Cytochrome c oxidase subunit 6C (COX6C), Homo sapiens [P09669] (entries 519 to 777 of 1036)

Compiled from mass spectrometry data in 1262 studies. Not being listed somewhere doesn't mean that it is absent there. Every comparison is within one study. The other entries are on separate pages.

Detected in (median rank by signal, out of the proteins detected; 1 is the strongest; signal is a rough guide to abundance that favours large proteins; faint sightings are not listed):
PeTa cells: #1400 of 3700 (1 study)
MOLT-4 cells: #1700 of 5600 (2 studies, 1400 to 1900)
RPE1 cells: #1300 of 3000 (5 studies, 640 to 2000)
U937 cells: #1700 of 5400 (6 studies, 1200 to 2100)
A549-hACE2 cells: #1900 of 6700 (1 study)
saliva: #790 of 1200 (1 study)
2102Ep cells: #1300 of 3200 (1 study)
ChiPS4 cells: #1400 of 3900 (1 study)
kidney tubulointerstitium: #1900 of 6800 (1 study)
gingival epithelial cells: #770 of 1100 (1 study)
embryonic stem cells: #2000 of 7200 (5 studies, 470 to 3900)
embryoid bodies: #2000 of 7200 (1 study)
C-28/I2 cells: #1400 of 3800 (1 study)
synovial membrane: #1900 of 7000 (1 study)
LX-2 cells: #2000 of 7300 (2 studies, 1700 to 2300)
ACHN cells: #1400 of 3400 (1 study)
low-density neutrophils: #1300 of 3200 (1 study)
skull bone marrow: #1600 of 4300 (1 study)
monocytes (Homo sapiens with Zika virus): #1300 of 2800 (1 study)
ovarian carcinoma: #1600 of 4400 (1 study)
SK-N-SH cells (Homo sapiens with Severe acute respiratory syndrome coronavirus 2): #1600 of 4600 (1 study)
SK-N-SH cells: #1400 of 3300 (1 study)
EGI-1 cells: #1800 of 5800 (1 study)
PL45 cells: #1200 of 2500 (1 study)
metastatic pancreatic ductal adenocarcinoma tumor: #2000 of 7000 (1 study)
pancreatic cancer cells: #1900 of 6300 (3 studies, 670 to 1900)
HPAF-II cells: #1200 of 2700 (3 studies, 270 to 1400)
HCT-15 cells: #1900 of 5900 (2 studies, 830 to 2900)
THP-1 cells (Homo sapiens with Mycobacterium marinum): #1300 of 3100 (1 study)
Hs 766T cells: #1300 of 2700 (1 study)
A549-hACE2 cells (Homo sapiens with Severe acute respiratory syndrome coronavirus 2): #2000 of 6700 (1 study)
retinal pigment epithelium: #2100 of 7100 (1 study)
T2 cells: #1700 of 4700 (1 study)
SUM159PT cells: #1800 of 5600 (4 studies, 290 to 5000)
AC16 cells (Homo sapiens with Severe acute respiratory syndrome coronavirus 2): #1600 of 4400 (1 study)
tubulointerstitium: #880 of 1300 (1 study)
meninges: #1300 of 2800 (2 studies, 940 to 1600)
bladder cancer cell lines: #1700 of 4900 (1 study)
SK-N-SH cells (Homo sapiens with Japanese encephalitis virus): #1400 of 3200 (1 study)
nasal mucosa: #1600 of 4000 (1 study)
BT-549 cells: #1800 of 5400 (2 studies, 750 to 2900)
MDA-MB-468 cells: #1900 of 5600 (5 studies, 1100 to 2400)
cancer-associated fibroblasts: #2100 of 6700 (2 studies, 900 to 3200)
3D bone model: #1500 of 3300 (1 study)
iPSC-derived neural cells: #2300 of 8300 (1 study)
SUIT-2 cells: #1300 of 2500 (1 study)
bile: #1100 of 2000 (2 studies, 1100 to 1200)
memory T cells: #1900 of 5500 (1 study)
A431/CCKBR cells: #1500 of 3500 (1 study)
olfactory neuroepithelial cells: #1400 of 2900 (1 study)
A673 cells: #2000 of 5900 (2 studies, 1700 to 2300)
oocytes: #1100 of 1900 (1 study)
HPB-ALL cells: #1500 of 3200 (1 study)
thymus: #1400 of 3100 (1 study)
frontal lobe: #1400 of 3000 (1 study)
luminal progenitor cells: #2000 of 5800 (1 study)
Ewing sarcoma cells: #2200 of 7300 (1 study)
Capan-2 cells: #1300 of 2400 (3 studies, 1100 to 1300)
HepAD38 cells: #1700 of 4400 (1 study)
UT-7 cells: #2000 of 5900 (1 study)
pluripotent stem cell-derived neurons: #1700 of 4100 (1 study)
MM6 cells: #2000 of 5900 (1 study)
breast cell lines: #1300 of 2300 (1 study)
paraganglioma: #1600 of 3500 (1 study)
neuroblastoma cells: #1600 of 3800 (1 study)
ECRF24 cells: #1500 of 3300 (1 study)
aortic smooth muscle cells: #1900 of 5300 (1 study)
skeletal muscle myotubes: #1600 of 3600 (1 study)
pancreatic tumor epithelium: #1500 of 3200 (1 study)
HK-2 cells (Homo sapiens with Severe acute respiratory syndrome coronavirus 2): #1800 of 4300 (1 study)
AsPC-1 cells: #1500 of 3200 (2 studies, 840 to 2200)
SK-N-SH cells (Homo sapiens with West Nile virus): #1500 of 3200 (1 study)
BJ-5ta cells: #2200 of 6400 (1 study)
MelJuSo cells: #1900 of 5000 (2 studies, 950 to 2900)
SNU-C5 cells (Homo sapiens with Escherichia coli): #2600 of 9100 (1 study)
BPH1 cells: #1100 of 1600 (1 study)
articular chondrocytes: #2300 of 7200 (1 study)
tumor: #2200 of 6200 (1 study)
epithelial cells: #1500 of 2900 (1 study)
BT-20 cells: #2100 of 6000 (2 studies, 600 to 3700)
OE19 cells: #1600 of 3200 (1 study)
TEX cells: #2300 of 6800 (1 study)
HFFF2 cells: #2300 of 6700 (1 study)
myoblasts (Homo sapiens with Zika virus): #1600 of 3300 (1 study)
CFPAC-1 cells: #1300 of 2300 (1 study)
NCI-H660 cells: #2700 of 9500 (1 study)
Caki-2 cells: #1600 of 3300 (1 study)
mesenchymal stem cells: #1900 of 4800 (4 studies, 400 to 2900)
HUVEC-CS cells: #2200 of 5900 (1 study)
hepatocyte-like cells: #1600 of 3300 (1 study)
cancer cell lines: #2400 of 6900 (2 studies, 1200 to 3500)
AC16 cells: #2300 of 6500 (2 studies, 2200 to 2300)
iPSC-derived cortical neurons: #2100 of 5500 (2 studies, 1700 to 2500)
intrahepatic cholangiocarcinoma cell lines: #1500 of 2700 (1 study)
SNU-C5 cells: #2500 of 8000 (1 study)
iPSC-derived midbrain progenitor cells: #2300 of 6700 (1 study)
hepatic progenitor cells: #1700 of 3400 (1 study)
fibroblasts (Homo sapiens with Human betaherpesvirus 5): #2400 of 6900 (1 study)
MCF7 and T47D cells: #2500 of 7400 (1 study)
RS4;11 cells: #2200 of 5800 (1 study)
A549 cells (Homo sapiens with Simian adenovirus Y25 with Severe acute respiratory syndrome coronavirus 2): #2300 of 6400 (1 study)
Mono-Mac-6 cells: #2300 of 6000 (1 study)
UM-UC-3 cells: #2100 of 5200 (1 study)
HMC3 cells: #2700 of 8100 (2 studies, 630 to 4700)
ERα-CALUX cells: #2100 of 4700 (1 study)
adrenal medulla: #1500 of 2400 (1 study)
cortical neurons: #1400 of 2200 (1 study)
tumor pericytes: #2300 of 5600 (1 study)
NALM-6 cells: #2700 of 8100 (1 study)
endothelial cells: #2000 of 4300 (1 study)
OECM-1 cells: #2500 of 6700 (1 study)
blood platelets: #1600 of 2600 (4 studies, 540 to 2800)
JeKo-1 cells: #2300 of 5500 (1 study)
GP2d cells: #2400 of 6200 (1 study)
lymph node: #1400 of 2000 (1 study)
cardiac fibroblasts: #1800 of 3200 (2 studies, 1100 to 2400)
HFFF-TERT fibroblasts (Homo sapiens with Vaccinia virus): #2600 of 6900 (2 studies, 2500 to 2700)
H226 cells: #1800 of 3100 (1 study)
OVCAR-8 cells: #2500 of 6300 (2 studies, 1200 to 3900)
urothelial tumoroids: #2000 of 3800 (1 study)
HFFF-TERT fibroblasts: #2600 of 6900 (2 studies, 2400 to 2800)
myoblasts: #1800 of 3400 (1 study)
SiHa cells (Homo sapiens with Human papillomavirus type 16): #2000 of 3900 (1 study)
Hs 578T cells: #2400 of 5800 (1 study)
HPDE cells: #1600 of 2500 (1 study)
organotypic epidermis: #2600 of 6700 (1 study)
CHLA-266 cells: #1700 of 2700 (1 study)
A-498 cells: #2400 of 5300 (2 studies, 1600 to 3100)
dermal microvascular endothelial cells: #2700 of 6700 (2 studies, 1000 to 4300)
MRC-5 cells: #2300 of 4700 (2 studies, 1400 to 3100)
GSC456 glioblastoma stem cells: #2800 of 7000 (1 study)
neutrophils: #1800 of 2800 (3 studies, 940 to 1900)
intestinal epithelial cell monolayers: #2500 of 5500 (1 study)
neural stem cell spheroids: #1700 of 2600 (1 study)
alveolar type 2 epithelial cells: #1700 of 2600 (1 study)
fibroblasts (Homo sapiens with human cytomegalovirus): #2700 of 6600 (1 study)
pancreatic β-like cell spheroids: #1600 of 2400 (1 study)
renal proximal tubular epithelial cells: #3000 of 7500 (1 study)
N/TERT-1 keratinocytes: #2800 of 6900 (1 study)
HFFF-TERT fibroblasts (Homo sapiens with human cytomegalovirus): #2600 of 5800 (1 study)
N/TERT keratinocytes: #2400 of 4700 (1 study)
renal proximal tubular epithelial cells (Homo sapiens with BK polyomavirus): #3000 of 7500 (1 study)
choroid plexus organoids: #2800 of 6300 (1 study)
Ewing sarcoma xenograft tumors (Homo sapiens with Mus musculus): #2600 of 5600 (1 study)
SW480 and SW620 cells: #2100 of 3700 (1 study)
iPS cells: #2300 of 4300 (3 studies, 1400 to 3000)
HFFF-TERT fibroblasts (Homo sapiens with Human betaherpesvirus 5): #3000 of 7000 (2 studies, 2500 to 3400)
iPSC-derived retinal pigment epithelium: #3100 of 7600 (1 study)
endometrium: #2300 of 4000 (1 study)
WaGa cells (Homo sapiens with Merkel cell polyomavirus): #2400 of 4200 (1 study)
OCI-Ly1 cells: #3300 of 7900 (1 study)
testis: #2300 of 3900 (2 studies, 1200 to 3500)
colon cancer cells: #2900 of 6100 (1 study)
A1847 cells: #2500 of 4400 (1 study)
RC-K8 cells: #3400 of 7800 (1 study)
kidney tubular epithelial cells: #3700 of 9200 (1 study)
hTERT RPE-1 cells: #3400 of 7800 (2 studies, 2500 to 4300)
Hep3B2.1-7 cells: #3200 of 6600 (1 study)
ovarian clear cell carcinoma cells: #3100 of 6100 (1 study)
Flp-In 293 cells: #3500 of 7700 (1 study)
KURAMOCHI cells: #2900 of 5100 (1 study)
MRC-5 cells (Homo sapiens with Simian adenovirus Y25 with Severe acute respiratory syndrome coronavirus 2): #3100 of 5900 (1 study)
olfactory mucosa: #2300 of 3300 (1 study)
midbrain organoids: #3200 of 6300 (1 study)
COR-L24 cells: #3700 of 8500 (1 study)
ileum: #2400 of 3500 (1 study)
HPAC cells: #3200 of 6100 (1 study)
NT2-D1 cells: #2900 of 5000 (1 study)
acute myeloid leukemia cells: #2700 of 4300 (1 study)
bronchial epithelial cells (Homo sapiens with Severe acute respiratory syndrome-related coronavirus): #3000 of 5400 (1 study)
SK-BR-3 cells: #3100 of 5700 (2 studies, 3000 to 3200)
pancreatic cancer cell lines: #2500 of 3500 (1 study)
H9 embryonic stem cells: #2800 of 4600 (1 study)
JHOC-5 cells: #3500 of 6900 (2 studies, 2700 to 4300)
urothelial cells: #3800 of 7500 (1 study)
stem cell-derived cerebral organoids: #3300 of 5600 (1 study)
urothelial cells (Homo sapiens with BK polyomavirus): #3800 of 7500 (1 study)
1BR3-hTERT cells: #3800 of 7400 (1 study)
K029A cells: #3500 of 6300 (1 study)
MDA-MB-231-LM2 cells: #3300 of 5600 (1 study)
SW1990 cells: #3700 of 7000 (1 study)
IGROV1 cells: #3200 of 5200 (1 study)
bronchial epithelial cells (Homo sapiens with Severe acute respiratory syndrome coronavirus 2): #3300 of 5400 (1 study)
iPSC-derived endothelial cells: #3700 of 6700 (1 study)
HCCLM3 cells: #3600 of 5800 (1 study)
ES-2 cells: #3300 of 4800 (1 study)
cervical squamous cell carcinoma cells: #4000 of 6300 (1 study)
TIG-3 cells: #4200 of 6700 (1 study)
JJN-3 cells: #4800 of 8400 (1 study)
SNU-423 cells: #4400 of 6600 (1 study)
NCI-H929 cells: #5100 of 8500 (1 study)
iPSC-derived neuronal cells: #5100 of 7600 (1 study)
lymphoma cell lines: #5600 of 9100 (1 study)
MEL202 R625G-DEG cells: #5300 of 7900 (1 study)
KBM-7 cells: #5300 of 7500 (1 study)

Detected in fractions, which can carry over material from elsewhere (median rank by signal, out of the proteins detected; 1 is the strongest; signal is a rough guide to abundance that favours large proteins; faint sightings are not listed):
K562 cells, mitochondria insoluble fraction: #25 of 2700 (1 study)
induced pluripotent stem cells, mitochondria-enriched membranes: #28 of 3300 (1 study)
Jurkat cells, SMA-resistant membranes: #19 of 1500 (1 study)
K562 cells, SMA-resistant membranes: #19 of 710 (1 study)
CD138+ myeloma plasma cells, cell surface: #18 of 510 (1 study)
HEK293T cells, mitochondria: #48 of 2800 (3 studies, 40 to 600)
HL-60 cells, SMA-resistant membranes: #35 of 1400 (1 study)
U2OS cells, mitochondria-enriched membranes: #61 of 3900 (1 study)
umbilical vein endothelial cells, mitochondria: #55 of 2900 (1 study)
SH-SY5Y cells, cell surface: #51 of 2300 (1 study)
fibroblasts, mitochondria-enriched membranes: #61 of 3100 (1 study)
brain white matter, myelin: #95 of 4600 (1 study)
substantia nigra, neuromelanin granules: #62 of 1800 (1 study)
K562 cells, mitochondria soluble fraction: #74 of 2200 (1 study)
activated naive B cells, membranes: #30 of 290 (1 study)
substantia nigra, synaptosomes: #61 of 1100 (1 study)
HCT116 cells, mitochondria: #88 of 1900 (2 studies, 84 to 92)
retina, RIPA buffer extract: #140 of 4600 (1 study)
NALM-6 cells, SMA-resistant membranes: #51 of 580 (1 study)
KG-1a cells, SMA-resistant membranes: #120 of 2700 (1 study)
skeletal muscle, mitochondria-enriched fraction: #92 of 1100 (1 study)
kidney tubulointerstitium, cellular fraction: #140 of 2000 (1 study)
MCF7 cells, membrane and organelle fraction: #130 of 1800 (1 study)
angular gyrus, sarkosyl-insoluble fraction: #280 of 7500 (1 study)
U2OS cells, mitochondrial membranes: #210 of 3600 (1 study)
glomerulus, cellular fraction: #220 of 2300 (1 study)
NCI-H358 tumoroids, extracellular matrix extract: #230 of 2500 (1 study)
HEK293 cells, mitochondria: #260 of 3100 (6 studies, 27 to 1400)
DOK cells, migrasomes: #230 of 2300 (1 study)
engineered vascular tissue, soluble extract: #450 of 8100 (1 study)
myeloma plasma cells, cell surface: #230 of 2000 (1 study)
umbilical vein endothelial cells, mitochondria (Homo sapiens with Acinetobacter baumannii): #270 of 2600 (1 study)
16HBE14o- cells, microvesicles: #330 of 3800 (1 study)
RPMI 8226 cells, cell surface: #290 of 2900 (2 studies, 210 to 370)
hippocampus, RIPA buffer extract: #360 of 4200 (1 study)
BEAS-2B cells, cytoplasm: #350 of 3800 (1 study)
A549 cells, nucleus: #220 of 1500 (1 study)
MDA-MB-231 cells, membranes: #380 of 4300 (1 study)
cerebral cortex, synaptoneurosomes: #460 of 5400 (1 study)
P493-6 cells, membranes: #330 of 2700 (1 study)
NCCIT cells, membranes: #380 of 3400 (1 study)
BV-173 cells, cell surface: #330 of 2500 (1 study)
lung, soluble fraction: #330 of 2300 (1 study)
lung adenocarcinoma cell lines, membranes: #340 of 2200 (1 study)
apoptotic bodies, extracellular vesicles: #350 of 2200 (1 study)
cerebral cortex, microvessels: #620 of 6100 (1 study)
retinal pigment epithelium, mitochondria-enriched fraction: #540 of 4100 (1 study)
HEK293 cells, exported nanoparticle-condensate complexes: #430 of 2500 (1 study)
liver, low-speed pellet: #520 of 3600 (1 study)
bone marrow, extracellular vesicles: #270 of 950 (1 study)
blood plasma, extracellular vesicles: #460 of 2700 (2 studies, 430 to 490)
liver, microsomes: #550 of 3800 (1 study)
brain, extracellular matrix: #340 of 1200 (1 study)
foreskin fibroblasts, cytoplasm: #740 of 5900 (1 study)
placenta, extracellular matrix: #320 of 1100 (1 study)
glioblastoma cells, mitochondria-associated membranes: #880 of 7500 (1 study)
U2OS cells, nucleus: #510 of 2300 (2 studies, 260 to 760)
LAPC-4 cells, extracellular vesicles: #790 of 5600 (1 study)
EBV B lymphoblastoid cells, cell surface: #570 of 2700 (1 study)
K562 cells, mitochondria: #620 of 3100 (1 study)
L363 cells, cell surface: #600 of 3000 (1 study)
AMO-1 cells, cell surface: #620 of 3000 (2 studies, 510 to 720)
SUP-B15 cells, cell surface: #540 of 2300 (1 study)
SK-BR-3 cells, membranes: #560 of 2500 (1 study)